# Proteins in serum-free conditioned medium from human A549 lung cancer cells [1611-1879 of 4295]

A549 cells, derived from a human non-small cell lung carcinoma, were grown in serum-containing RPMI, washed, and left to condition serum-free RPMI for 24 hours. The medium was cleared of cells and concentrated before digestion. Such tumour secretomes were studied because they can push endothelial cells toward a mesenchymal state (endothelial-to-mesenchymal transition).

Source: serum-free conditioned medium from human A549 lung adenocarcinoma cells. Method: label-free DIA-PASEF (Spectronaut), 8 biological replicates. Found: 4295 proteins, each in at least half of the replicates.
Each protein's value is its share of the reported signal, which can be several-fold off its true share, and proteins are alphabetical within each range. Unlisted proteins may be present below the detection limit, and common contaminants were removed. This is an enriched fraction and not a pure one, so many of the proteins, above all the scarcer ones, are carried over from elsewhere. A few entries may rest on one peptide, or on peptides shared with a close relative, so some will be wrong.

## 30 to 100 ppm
  A4GALT
  AAMP
  ACO2
  ACOT13
  ACY1
  ALDH3B1
  ALDOB
  ANXA11
  ANXA8L1
  APOD
  ARF5
  ARFIP1
  ARIH1
  ARL3
  ARSB
  ASDURF
  ASNS
  ATP1A1
  ATP2B1
  B3GNT3
  B3GNT7
  BTF3
  C12orf57
  C1QL1
  C2orf49
  CA8
  CACNA2D1
  CAPG
  CARM1
  CBFB
  CBLN4
  CCDC124
  CCDC148
  CCDC43
  CCDC6
  CCDC97
  CD81
  CDK18
  CDK2
  CEMIP2
  CGAS
  CGREF1
  CHMP2A
  CHMP4A
  CKAP4
  CNOT3
  COPA
  COPS2
  COPS4
  CPNE3
  CPSF7
  CRAT
  CRK
  CSK
  CYB5A
  DCK
  DCTD
  DCTN2
  DCUN1D1
  DDAH1
  DDB2
  DERA
  DIS3
  DIS3L2
  DLST
  DNAJA1
  DNAJB1
  DNM1L
  DPP7
  DRG1
  DSP
  DTD1
  EFNB1
  EGFR
  EHD1
  EIF2B1
  EIF2S2
  EIF3H
  EIF4A2
  EIF4G3
  EIPR1
  EMD
  ENTPD6
  EPB41L2
  EPRS1
  ERI3
  EXOSC2
  EXOSC5
  EXTL2
  FAHD2A
  FARSA
  FARSB
  FERMT2
  FGFR1
  FGL1
  FH
  FKBP10
  FLII
  FN3KRP
  FNTA
  FRAS1
  FUBP3
  G3BP2
  GABARAPL2
  GALNT1
  GCSH
  GEMIN5
  GLS
  GMFB
  GMPR2
  GNA13
  GNB1
  GOLPH3
  GORASP2
  GSK3A
  GSTK1
  GTF2I
  GYG1
  HAL
  HIBCH
  HLA-B
  HMGB2
  HNRNPUL1
  HPGD
  IDUA
  IL11
  IMPDH2
  IRGQ
  ITGA2
  ITGAV
  KIFBP
  LCN2
  LRP12
  LRP2
  LRPPRC
  LRRFIP1
  LZTFL1
  MACROH2A1
  MAN1B1
  MAN2B1
  MAN2B2
  MANF
  MAP7
  MCAM
  MCRIP1
  ME2
  METAP2
  MFAP1
  MID1
  MISP
  MIX23
  MSLN
  MUC16
  MVP
  MYADM
  MYO1B
  NAGK
  NAGPA
  NBN
  NCK2
  NCR3LG1
  NECAP2
  NME3
  NOP56
  NRDC
  NT5DC1
  NUDT9
  NUP37
  OGA
  OGDH
  OSGEP
  PABPC4
  PAFAH1B2
  PALLD
  PAM
  PBK
  PCK2
  PDCD6
  PDLIM7
  PHF3
  PIK3IP1
  PITHD1
  PKDCC
  PODXL
  POLR1C
  PPIE
  PPIH
  PPIL3
  PPM1A
  PPP1CA
  PPP1R7
  PPP2R5C
  PRKAR2A
  PSMB9
  PUS7
  QTRT1
  QTRT2
  RAB10
  RAB1B
  RAB6A
  RANBP2
  RANBP3
  RBM3
  RBM4B
  RNF213
  ROBO1
  ROR1
  RPA2
  RPL10
  RPL15
  RPL19
  RPL8
  RPL9
  RPS26
  RPS27
  RPS6KA3
  RRM2
  RRM2B
  RRP9
  SCP2
  SCPEP1
  SCRN1
  SF1
  SF3A1
  SF3B4
  SH3GL1
  SLC25A5
  SMARCC1
  SNRPA
  SNX1
  SNX27
  SPOCK1
  SPON1
  SRSF10
  SSNA1
  ST3GAL2
  STAM
  STAMBP
  STAT3
  STK26
  STRN
  STUB1
  SULT2B1
  SUPT5H
  TACO1
  TBCD
  TBL1X
  TCN2
  TNC
  TPMT
  TPPP3
  TRIM16
  TRIM25
  TRNT1
  TSC22D1
  TSSC4
  TYMP
  UBE2G1
  UROD
  UTP14A
  VASP
  VLDLR
  VPS4B
  WARS1
  WASF2
  WBP11
  WDR5
  WRAP53
  XPO7